# AMDHD2 (N-acetylglucosamine-6-phosphate deacetylase) in Sus scrofa

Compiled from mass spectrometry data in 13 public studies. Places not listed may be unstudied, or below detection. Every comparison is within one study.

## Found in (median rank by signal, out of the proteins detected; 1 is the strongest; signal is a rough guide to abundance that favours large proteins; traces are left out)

- IPEC-J2 cells; rank 900 of 2000 (1 study)
- pancreas; rank 1700 of 6500 (2 studies, 1300 to 2100)
- IPEC-J2 cells (Sus scrofa with Salmonella enterica); rank 1000 of 2100 (1 study)
- lung; rank 1800 of 4600 (1 study)
- cerebral cortex; rank 1900 of 4600 (1 study)
- liver; rank 2200 of 5600 (1 study)
- lung; rank 2500 of 6100 (1 study)
- kidney; rank 1900 of 3300 (1 study)
- stomach pylorus; rank 1900 of 3000 (1 study)
- pancreatic ductal organoids; rank 3100 of 8300 (1 study)
- peripheral blood mononuclear cells; rank 1900 of 2800 (1 study)
- caudate nucleus; rank 2500 of 5100 (1 study)
- longissimus dorsi muscle; rank 3500 of 5100 (1 study)

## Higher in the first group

- Duchenne muscular dystrophy model (DMD exon 52 deletion) vs wild type, in skeletal muscle (tibialis cranialis) of 3.5-month-old pigs: 1.6-fold (n=3)